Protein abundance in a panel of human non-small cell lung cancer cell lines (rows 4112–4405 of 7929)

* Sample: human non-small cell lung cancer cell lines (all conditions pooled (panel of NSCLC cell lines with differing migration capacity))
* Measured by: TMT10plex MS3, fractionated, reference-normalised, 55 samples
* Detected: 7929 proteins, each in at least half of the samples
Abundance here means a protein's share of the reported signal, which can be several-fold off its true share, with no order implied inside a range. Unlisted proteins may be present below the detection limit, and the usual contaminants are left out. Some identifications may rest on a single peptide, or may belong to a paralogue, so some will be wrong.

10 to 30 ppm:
* Tyrosine-protein kinase ABL2 (ABL2)
* Costars family protein ABRACL (ABRACL)
* Acyl-coenzyme A thioesterase 8 (ACOT8)
* Adhesion G protein-coupled receptor L2 (ADGRL2)
* Actin filament-associated protein 1 (AFAP1)
* Actin filament-associated protein 1-like 2 (AFAP1L2)
* Aryl hydrocarbon receptor (AHR)
* Probable RNA/DNA demethylase ALKBH6 (ALKBH6)
* Centrosome-associated protein ALMS1 (ALMS1)
* AP-5 complex subunit zeta-1 (AP5Z1)
* MICOS complex subunit MIC26 (APOO)
* Rho GTPase-activating protein 10 (ARHGAP10)
* AT-rich interactive domain-containing protein 4A (ARID4A)
* E3 ubiquitin-protein ligase ARIH1 (ARIH1)
* ADP-ribosylation factor-like protein 2-binding protein (ARL2BP)
* Endoplasmic reticulum transmembrane helix translocase (ATP13A1)
* Plasma membrane calcium-transporting ATPase 4 (ATP2B4)
* Renin receptor (ATP6AP2)
* V-type proton ATPase subunit D (ATP6V1D)
* Small ribosomal subunit protein mS38 (AURKAIP1)
* BAG family molecular chaperone regulator 4 (BAG4)
* Bromodomain adjacent to zinc finger domain protein 2A (BAZ2A)
* Basal cell adhesion molecule (BCAM)
* Breast cancer anti-estrogen resistance protein 3 (BCAR3)
* Branched-chain alpha-ketoacid dehydrogenase kinase (BCKDK)
* Bridge-like lipid transfer protein family member 3A (BLTP3A)
* BRCA1-associated protein (BRAP)
* Bromodomain-containing protein 1 (BRD1)
* UPF0449 protein C19orf25 (C19orf25)
* Uncharacterized protein C2orf72 (C2orf72)
* Splicing factor C9orf78 (C9orf78)
* Voltage-dependent calcium channel subunit alpha-2/delta-1 (CACNA2D1)
* Calcium/calmodulin-dependent protein kinase kinase 2 (CAMKK2)
* Caspase-2 (CASP2)
* E3 SUMO-protein ligase CBX4 (CBX4)
* Coiled-coil domain-containing protein 71L (CCDC71L)
* CD9 antigen (CD9)
* Cytidine deaminase (CDA)
* Cyclin-dependent kinase 6 (CDK6)
* CDKN2AIP N-terminal-like protein (CDKN2AIPNL)
* Cerebellar degeneration-related protein 2-like (CDR2L)
* Cilia- and flagella-associated protein 36 (CFAP36)
* Glutathione-specific gamma-glutamylcyclotransferase 2 (CHAC2)
* Chromatin assembly factor 1 subunit B (CHAF1B)
* Small ribosomal subunit protein mS37 (CHCHD1)
* Probable cytosolic iron-sulfur protein assembly protein CIAO1 (CIAO1)
* Chloride intracellular channel protein 3 (CLIC3)
* Citramalyl-CoA lyase, mitochondrial (CLYBL)
* CCR4-NOT transcription complex subunit 11 (CNOT11)
* Contactin-1 (CNTN1)
* Collagen alpha-1(III) chain (COL3A1)
* COMM domain-containing protein 3 (COMMD3)
* Copine-2 (CPNE2)
* Copine-8 (CPNE8)
* Probable serine carboxypeptidase CPVL (CPVL)
* Cysteine-rich PDZ-binding protein (CRIPT)
* Cystatin-C (CST3)
* Transcriptional repressor CTCF (CTCF)
* Transcriptional repressor CTCFL (CTCFL)
* Collagen triple helix repeat-containing protein 1 (CTHRC1)
* Beta-catenin-interacting protein 1 (CTNNBIP1)
* Cullin-4A (CUL4A)
* Dystroglycan 1 (DAG1)
* Discoidin, CUB and LCCL domain-containing protein 2 (DCBLD2)
* m7GpppN-mRNA hydrolase (DCP2)
* Probable ATP-dependent RNA helicase DDX49 (DDX49)
* Dehydrogenase/reductase SDR family member 2, mitochondrial (DHRS2)
* Probable ATP-dependent RNA helicase DHX37 (DHX37)
* Disks large homolog 5 (DLG5)
* DmX-like protein 1 (DMXL1)
* DnaJ homolog subfamily C member 21 (DNAJC21)
* Deoxynucleotidyltransferase terminal-interacting protein 1 (DNTTIP1)
* 2-(3-amino-3-carboxypropyl)histidine synthase subunit 1 (DPH1)
* Dr1-associated corepressor (DRAP1)
* Dynein light chain Tctex-type 3 (DYNLT3)
* ELL-associated factor 1 (EAF1)
* Protein ecdysoneless homolog (ECD)
* Protein ECT2 (ECT2)
* Mitochondrial enolase superfamily member 1 (ENOSF1)
* Bifunctional epoxide hydrolase 2 (EPHX2)
* Erlin-1 (ERLIN1)
* Splicing factor ESS-2 homolog (ESS2)
* Constitutive coactivator of PPAR-gamma-like protein 2 (FAM120C)
* Protein FAM98C (FAM98C)
* FERM, ARHGEF and pleckstrin domain-containing protein 2 (FARP2)
* FAST kinase domain-containing protein 5, mitochondrial (FASTKD5)
* Fructose-1,6-bisphosphatase 1 (FBP1)
* F-box only protein 4 (FBXO4)
* Squalene synthase (FDFT1)
* FYVE, RhoGEF and PH domain-containing protein 3 (FGD3)
* Formin-like protein 1 (FMNL1)
* GA-binding protein alpha chain (GABPA)
* Galactocerebrosidase (GALC)
* Polypeptide N-acetylgalactosaminyltransferase 3 (GALNT3)
* Galactose-1-phosphate uridylyltransferase (GALT)
* Gem-associated protein 7 (GEMIN7)
* GRB10-interacting GYF protein 1 (GIGYF1)
* Glutaredoxin-related protein 5, mitochondrial (GLRX5)
* GEM-interacting protein (GMIP)
* Guanine nucleotide-binding protein subunit alpha-14 (GNA14)
* G protein pathway suppressor 2 (GPS2)
* Putative GTP-binding protein 6 (GTPBP6)
* Histone H1.0 (H1-0)
* Histone deacetylase 3 (HDAC3)
* Histone deacetylase 4 (HDAC4)
* Protein deacetylase HDAC6 (HDAC6)
* Protein Hikeshi (HIKESHI)
* 15-hydroxyprostaglandin dehydrogenase [NAD(+)] (HPGD)
* Very-long-chain 3-oxoacyl-CoA reductase (HSD17B12)
* Iron-sulfur cluster assembly factor IBA57, mitochondrial (IBA57)
* Islet cell autoantigen 1 (ICA1)
* U3 small nucleolar ribonucleoprotein protein IMP3 (IMP3)
* Inositol polyphosphate 5-phosphatase K (INPP5K)
* Integrator complex subunit 14 (INTS14)
* Interferon regulatory factor 9 (IRF9)
* Insulin receptor substrate 1 (IRS1)
* Inositol-tetrakisphosphate 1-kinase (ITPK1)
* KH homology domain-containing protein 4 (KHDC4)
* Protein KHNYN (KHNYN)
* Kinesin-like protein KIF20B (KIF20B)
* Kinesin-like protein KIFC3 (KIFC3)
* Histone-lysine N-methyltransferase 2D (KMT2D)
* Lysine-rich nucleolar protein 1 (KNOP1)
* Importin subunit alpha-3 (KPNA4)
* LanC-like protein 2 (LANCL2)
* LEM domain-containing protein 2 (LEMD2)
* Leucyl-cystinyl aminopeptidase (LNPEP)
* Protein LRATD2 (LRATD2)
* Tyrosine-protein kinase Lyn (LYN)
* Core histone macro-H2A.2 (MACROH2A2)
* Mannosyl-oligosaccharide 1,2-alpha-mannosidase IA (MAN1A1)
* Mitogen-activated protein kinase kinase kinase 2 (MAP3K2)
* Target of rapamycin complex 2 subunit MAPKAP1 (MAPKAP1)
* Meiosis regulator and mRNA stability factor 1 (MARF1)
* MAP/microtubule affinity-regulating kinase 3 (MARK3)
* Methionine--tRNA ligase, mitochondrial (MARS2)
* MAU2 chromatid cohesion factor homolog (MAU2)
* Methylmalonyl-CoA epimerase, mitochondrial (MCEE)
* Germinal-center associated nuclear protein (MCM3AP)
* Microspherule protein 1 (MCRS1)
* NADP-dependent malic enzyme, mitochondrial (ME3)
* Mediator of RNA polymerase II transcription subunit 16 (MED16)
* Mediator of RNA polymerase II transcription subunit 18 (MED18)
* Mediator of RNA polymerase II transcription subunit 21 (MED21)
* LRP chaperone MESD (MESD)
* tRNA N(3)-cytidine methyltransferase METTL2B (METTL2B)
* MIF4G domain-containing protein (MIF4GD)
* Misshapen-like kinase 1 (MINK1)
* Cobalamin trafficking protein CblD (MMADHC)
* Molybdenum cofactor sulfurase (MOCOS)
* MORC family CW-type zinc finger protein 3 (MORC3)
* MAGUK p55 subfamily member 7 (MPP7)
* Small ribosomal subunit protein uS12m (MRPS12)
* Small ribosomal subunit protein mS33 (MRPS33)
* Myocardin-related transcription factor A (MRTFA)
* Transcription termination factor 3, mitochondrial (MTERF3)
* Transcription termination factor 4, mitochondrial (MTERF4)
* Myotubularin (MTM1)
* Mucin-16 (MUC16)
* Unconventional myosin-XIX (MYO19)
* Mitotic-spindle organizing protein 1 (MZT1)
* Asparaginyl-tRNA synthetase (NARS2)
* Neurobeachin-like protein 2 (NBEAL2)
* Neutral cholesterol ester hydrolase 1 (NCEH1)
* Cytoplasmic protein NCK2 (NCK2)
* Protein NDRG2 (NDRG2)
* Peptide-N(4)-(N-acetyl-beta-glucosaminyl)asparagine amidase (NGLY1)
* Nischarin (NISCH)
* Nucleoside diphosphate kinase 3 (NME3)
* Glycylpeptide N-tetradecanoyltransferase 2 (NMT2)
* Polynucleotide 5'-hydroxyl-kinase NOL9 (NOL9)
* Neurogenic locus notch homolog protein 3 (NOTCH3)
* Histone-lysine N-methyltransferase NSD3 (NSD3)
* Non-structural maintenance of chromosomes element 1 homolog (NSMCE1)
* Non-structural maintenance of chromosomes element 3 homolog (NSMCE3)
* 7-methylguanosine phosphate-specific 5'-nucleotidase (NT5C3B)
* Oxidized purine nucleoside triphosphate hydrolase (NUDT1)
* U8 snoRNA-decapping enzyme (NUDT16)
* Tudor-interacting repair regulator protein (NUDT16L1)
* Oxysterol-binding protein-related protein 1 (OSBPL1A)
* 3-oxoacyl-[acyl-carrier-protein] synthase, mitochondrial (OXSM)
* Pantothenate kinase 2, mitochondrial (PANK2)
* Pericentrin (PCNT)
* PHD finger protein 21A (PHF21A)
* Phosphatidylinositol 4-kinase type 2-alpha (PI4K2A)
* Phosphatidylinositol 3-kinase regulatory subunit beta (PIK3R2)
* Pleckstrin homology domain-containing family A member 7 (PLEKHA7)
* Serine/threonine-protein kinase PLK1 (PLK1)
* Xaa-Arg dipeptidase (PM20D2)
* Arginine/serine-rich protein PNISR (PNISR)
* Protein POF1B (POF1B)
* GDP-fucose protein O-fucosyltransferase 2 (POFUT2)
* DNA-directed RNA polymerase II subunit RPB9 (POLR2I)
* Protoporphyrinogen oxidase (PPOX)
* Serine/threonine-protein phosphatase PP1-gamma catalytic subunit (PPP1CC)
* Proline-rich protein PRCC (PRCC)
* Protein kinase C iota type (PRKCI)
* PRKR-interacting protein 1 (PRKRIP1)
* Tyrosine-protein phosphatase non-receptor type 2 (PTPN2)
* Peptidyl-tRNA hydrolase 2, mitochondrial (PTRH2)
* Pumilio homolog 2 (PUM2)
* Glutamyl-tRNA(Gln) amidotransferase subunit A, mitochondrial (QRSL1)
* Queuine tRNA-ribosyltransferase accessory subunit 2 (QTRT2)
* Ras-related protein Rab-23 (RAB23)
* Ras-related protein Rab-32 (RAB32)
* Ras-related protein Rab-34 (RAB34)
* Rab5 GDP/GTP exchange factor (RABGEF1)
* UV excision repair protein RAD23 homolog A (RAD23A)
* Ras-related protein Ral-B (RALB)
* Ral GTPase-activating protein subunit beta (RALGAPB)
* Ras-specific guanine nucleotide-releasing factor RalGPS2 (RALGPS2)
* RNA binding protein fox-1 homolog 2 (RBFOX2)
* RCC1-like G exchanging factor-like protein (RCC1L)
* REST corepressor 3 (RCOR3)
* ATP-dependent DNA helicase Q5 (RECQL5)
* Ral guanine nucleotide dissociation stimulator-like 2 (RGL2)
* Rho family-interacting cell polarization regulator 1 (RIPOR1)
* Ribosomal protein uL30-like (RPL7L1)
* Ribonuclease P protein subunit p40 (RPP40)
* RUN and FYVE domain-containing protein 2 (RUFY2)
* Protein RUFY3 (RUFY3)
* Runt-related transcription factor 1 (RUNX1)
* Protein SAAL1 (SAAL1)
* SR-related and CTD-associated factor 4 (SCAF4)
* Protein SDA1 homolog (SDAD1)
* Protein transport protein Sec61 subunit alpha isoform 2 (SEC61A2)
* Protein sel-1 homolog 1 (SEL1L)
* Protein adenylyltransferase SelO, mitochondrial (SELENOO)
* Sentrin-specific protease 1 (SENP1)
* Signal-induced proliferation-associated protein 1 (SIPA1)
* NAD-dependent protein deacetylase sirtuin-2 (SIRT2)
* Zinc transporter ZIP10 (SLC39A10)
* Probable RNA polymerase II nuclear localization protein SLC7A6OS (SLC7A6OS)
* Ribosome biogenesis protein SLX9 homolog (SLX9)
* SWI/SNF-related matrix-associated actin-dependent regulator of chromatin subfamily A member 2 (SMARCA2)
* SWI/SNF-related matrix-associated actin-dependent regulator of chromatin subfamily A containing DEAD/H box 1 (SMARCAD1)
* Nonsense-mediated mRNA decay factor SMG5 (SMG5)
* Nonsense-mediated mRNA decay factor SMG7 (SMG7)
* Sorting nexin-18 (SNX18)
* Sorting nexin-33 (SNX33)
* Sorbin and SH3 domain-containing protein 1 (SORBS1)
* Protein Spindly (SPDL1)
* Maspardin (SPG21)
* 28S rRNA (uridine-N(3))-methyltransferase (SPOUT1)
* S1 RNA-binding domain-containing protein 1 (SRBD1)
* Syntaxin-12 (STX12)
* Synaptogyrin-2 (SYNGR2)
* Synaptojanin-2 (SYNJ2)
* TGF-beta-activated kinase 1 and MAP3K7-binding protein 2 (TAB2)
* RISC-loading complex subunit TARBP2 (TARBP2)
* F-box-like/WD repeat-containing protein TBL1Y (TBL1Y)
* V-type proton ATPase 116 kDa subunit a 3 (TCIRG1)
* Dimethyladenosine transferase 1, mitochondrial (TFB1M)
* Tight junction-associated protein 1 (TJAP1)
* Calcium load-activated calcium channel (TMCO1)
* Transmembrane emp24 domain-containing protein 5 (TMED5)
* Taperin (TPRN)
* Tumor necrosis factor receptor type 1-associated DEATH domain protein (TRADD)
* Trafficking protein particle complex subunit 2-like protein (TRAPPC2L)
* Trafficking protein particle complex subunit 5 (TRAPPC5)
* E3 ubiquitin-protein ligase TRIM21 (TRIM21)
* Tetraspanin-10 (TSPAN10)
* Tetratricopeptide repeat protein 19, mitochondrial (TTC19)
* Tetratricopeptide repeat protein 9A (TTC9)
* Transcription termination factor 2 (TTF2)
* TELO2-interacting protein 1 homolog (TTI1)
* Terminal uridylyltransferase 4 (TUT4)
* Thymidylate synthase (TYMS)
* Ubiquitin-associated domain-containing protein 1 (UBAC1)
* Ubiquitin conjugation factor E4 B (UBE4B)
* E3 ubiquitin-protein ligase UBR1 (UBR1)
* UBX domain-containing protein 4 (UBXN4)
* Ubiquitin carboxyl-terminal hydrolase isozyme L3 (UCHL3)
* Protein unc-13 homolog D (UNC13D)
* Cytochrome b-c1 complex subunit 8 (UQCRQ)
* Nucleolar pre-ribosomal-associated protein 1 (URB1)
* Upstream stimulatory factor 1 (USF1)
* Upstream stimulatory factor 2 (USF2)
* Ubiquitin carboxyl-terminal hydrolase 13 (USP13)
* Ubiquitin carboxyl-terminal hydrolase 36 (USP36)
* Vesicle-associated membrane protein 7 (VAMP7)
* Versican core protein (VCAN)
* Vacuolar protein sorting-associated protein 26C (VPS26C)
* Vacuolar protein sorting-associated protein 37A (VPS37A)
* WD repeat domain phosphoinositide-interacting protein 4 (WDR45)
* WD repeat-containing protein 62 (WDR62)
* WD repeat, SAM and U-box domain-containing protein 1 (WDSUB1)
* Exportin-6 (XPO6)
* Endoribonuclease YbeY (YBEY)
* E3 SUMO-protein ligase ZBED1 (ZBED1)
* Zinc finger CCHC domain-containing protein 17 (ZCCHC17)
* Zinc finger C3H1 domain-containing protein (ZFC3H1)
* Zinc finger protein 592 (ZNF592)
* Zinc finger HIT domain-containing protein 2 (ZNHIT2)